**Lipids in stool from non-IBD human control subjects (reversed-phase LC-MS, positive mode)**

Stool from control subjects without inflammatory bowel disease, recruited in a US clinical cohort and a Dutch validation cohort, was profiled by untargeted LC-MS. This positive-ion reversed-phase method is aimed at neutral and polar lipids such as triacylglycerols, diacylglycerols, cholesteryl esters, phospholipids and sphingolipids. Stool lipids come from undigested diet, from bacteria and from host secretions and shed cells.

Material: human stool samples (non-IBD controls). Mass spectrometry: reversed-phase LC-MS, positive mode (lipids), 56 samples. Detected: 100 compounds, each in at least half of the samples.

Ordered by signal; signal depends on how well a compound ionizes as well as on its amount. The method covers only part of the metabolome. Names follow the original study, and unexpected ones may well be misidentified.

{"rank": 1, "name": "Cholestenone", "seen_in": "56/56"}
{"rank": 2, "name": "TG 54:5", "seen_in": "56/56"}
{"rank": 3, "name": "TG 54:6", "seen_in": "56/56"}
{"rank": 4, "name": "TG 54:4", "seen_in": "56/56"}
{"rank": 5, "name": "TG 54:3", "seen_in": "56/56"}
{"rank": 6, "name": "DG 36:3", "seen_in": "56/56"}
{"rank": 7, "name": "DG 36:4", "seen_in": "56/56"}
{"rank": 8, "name": "TG 52:4", "seen_in": "56/56"}
{"rank": 9, "name": "DG 34:2", "seen_in": "56/56"}
{"rank": 10, "name": "TG 52:3", "seen_in": "56/56"}
{"rank": 11, "name": "TG 52:2", "seen_in": "56/56"}
{"rank": 12, "name": "DG 36:2", "seen_in": "56/56"}
{"rank": 13, "name": "MG 18:0", "seen_in": "56/56"}
{"rank": 14, "name": "TG 54:7", "seen_in": "56/56"}
{"rank": 15, "name": "LPE 20:0", "seen_in": "56/56"}
{"rank": 16, "name": "TG 50:2", "seen_in": "56/56"}
{"rank": 17, "name": "TG 54:2", "seen_in": "56/56"}
{"rank": 18, "name": "Cholesterol", "seen_in": "56/56"}
{"rank": 19, "name": "TG 50:1", "seen_in": "56/56"}
{"rank": 20, "name": "TG 52:1", "seen_in": "56/56"}
{"rank": 21, "name": "DG 34:1", "seen_in": "56/56"}
{"rank": 22, "name": "TG 54:8", "seen_in": "55/56"}
{"rank": 23, "name": "TG 52:5", "seen_in": "53/56"}
{"rank": 24, "name": "CE 18:2", "seen_in": "52/56"}
{"rank": 25, "name": "TG 52:0", "seen_in": "56/56"}
{"rank": 26, "name": "DG 34:3", "seen_in": "55/56"}
{"rank": 27, "name": "TG 54:1", "seen_in": "56/56"}
{"rank": 28, "name": "CE 20:3", "seen_in": "56/56"}
{"rank": 29, "name": "TG 54:9", "seen_in": "44/56"}
{"rank": 30, "name": "LPC 16:0", "seen_in": "55/56"}
{"rank": 31, "name": "TG 56:3", "seen_in": "52/56"}
{"rank": 32, "name": "TG 50:3", "seen_in": "55/56"}
{"rank": 33, "name": "DG 34:0", "seen_in": "56/56"}
{"rank": 34, "name": "DG 32:0", "seen_in": "56/56"}
{"rank": 35, "name": "DG 36:0", "seen_in": "56/56"}
{"rank": 36, "name": "TG 48:0", "seen_in": "54/56"}
{"rank": 37, "name": "TG 56:2", "seen_in": "54/56"}
{"rank": 38, "name": "TG 56:4", "seen_in": "54/56"}
{"rank": 39, "name": "TG 50:0", "seen_in": "56/56"}
{"rank": 40, "name": "Linoleoyl ethanolamide", "seen_in": "55/56"}
{"rank": 41, "name": "LPC 18:0", "seen_in": "56/56"}
{"rank": 42, "name": "TG 56:5", "seen_in": "49/56"}
{"rank": 43, "name": "SM 34:1;O2", "seen_in": "56/56"}
{"rank": 44, "name": "CE 18:1", "seen_in": "56/56"}
{"rank": 45, "name": "LPC 18:3", "seen_in": "56/56"}
{"rank": 46, "name": "Piperine", "seen_in": "45/56"}
{"rank": 47, "name": "MG 16:0", "seen_in": "56/56"}
{"rank": 48, "name": "PC 34:1", "seen_in": "56/56"}
{"rank": 49, "name": "DG 30:0", "seen_in": "56/56"}
{"rank": 50, "name": "TG 52:6", "seen_in": "51/56"}
{"rank": 51, "name": "N-Oleoylethanolamine", "seen_in": "54/56"}
{"rank": 52, "name": "Cer 18:1;O2/16:0", "seen_in": "56/56"}
{"rank": 53, "name": "Sphingosine", "seen_in": "56/56"}
{"rank": 54, "name": "PC 34:2", "seen_in": "56/56"}
{"rank": 55, "name": "PC 36:1", "seen_in": "55/56"}
{"rank": 56, "name": "CE 18:3", "seen_in": "55/56"}
{"rank": 57, "name": "CE 16:0", "seen_in": "55/56"}
{"rank": 58, "name": "MG 16:1", "seen_in": "56/56"}
{"rank": 59, "name": "CE 20:4", "seen_in": "56/56"}
{"rank": 60, "name": "LPC 18:1", "seen_in": "54/56"}
{"rank": 61, "name": "CE 18:0", "seen_in": "37/56"}
{"rank": 62, "name": "PC 36:2", "seen_in": "54/56"}
{"rank": 63, "name": "TG 50:4", "seen_in": "47/56"}
{"rank": 64, "name": "beta-Sitosterol", "seen_in": "53/56"}
{"rank": 65, "name": "TG 53:3", "seen_in": "44/56"}
{"rank": 66, "name": "TG 56:1", "seen_in": "43/56"}
{"rank": 67, "name": "LPC 18:2", "seen_in": "53/56"}
{"rank": 68, "name": "TG 48:2", "seen_in": "51/56"}
{"rank": 69, "name": "Stearoyl ethanolamide", "seen_in": "48/56"}
{"rank": 70, "name": "Palmitoylethanolamide", "seen_in": "55/56"}
{"rank": 71, "name": "TG 48:1", "seen_in": "55/56"}
{"rank": 72, "name": "CE 22:6", "seen_in": "51/56"}
{"rank": 73, "name": "TG 56:6", "seen_in": "41/56"}
{"rank": 74, "name": "PC 36:3", "seen_in": "50/56"}
{"rank": 75, "name": "MG 22:1", "seen_in": "56/56"}
{"rank": 76, "name": "PC 36:4", "seen_in": "47/56"}
{"rank": 77, "name": "SM with a 14:0 acyl chain", "seen_in": "51/56"}
{"rank": 78, "name": "TG 44:0", "seen_in": "42/56"}
{"rank": 79, "name": "TG 51:2", "seen_in": "47/56"}
{"rank": 80, "name": "TG 46:0", "seen_in": "45/56"}
{"rank": 81, "name": "CE 16:1", "seen_in": "40/56"}
{"rank": 82, "name": "TG 48:3", "seen_in": "40/56"}
{"rank": 83, "name": "LPC 20:5", "seen_in": "41/56"}
{"rank": 84, "name": "SM with a 18:0 acyl chain", "seen_in": "38/56"}
{"rank": 85, "name": "SM with a 24:1 acyl chain", "seen_in": "46/56"}
{"rank": 86, "name": "DG 38:5", "seen_in": "51/56"}
{"rank": 87, "name": "TG 46:1", "seen_in": "38/56"}
{"rank": 88, "name": "SM 40:1;O2", "seen_in": "41/56"}
{"rank": 89, "name": "TG 55:3", "seen_in": "31/56"}
{"rank": 90, "name": "TG 51:3", "seen_in": "29/56"}
{"rank": 91, "name": "SM 34:2;O2", "seen_in": "41/56"}
{"rank": 92, "name": "TG 58:7", "seen_in": "31/56"}
{"rank": 93, "name": "Epoxysqualene", "seen_in": "36/56"}
{"rank": 94, "name": "PC P-34:1", "seen_in": "36/56"}
{"rank": 95, "name": "CE 20:5", "seen_in": "36/56"}
{"rank": 96, "name": "TG 42:0", "seen_in": "37/56"}
{"rank": 97, "name": "TG 44:1", "seen_in": "36/56"}
{"rank": 98, "name": "SM with a 24:0 acyl chain", "seen_in": "36/56"}
{"rank": 99, "name": "DG 32:2", "seen_in": "30/56"}
{"rank": 100, "name": "PC 32:1", "seen_in": "32/56"}

Cholestenone ranks first; it is an intermediate in the bacterial conversion of cholesterol to coprostanol. Triacylglycerols and diacylglycerols with 52–54 and 34–36 total carbons dominate, consistent with dietary fats built mostly from C16 and C18 fatty acids. Piperine, from black pepper, is a dietary compound.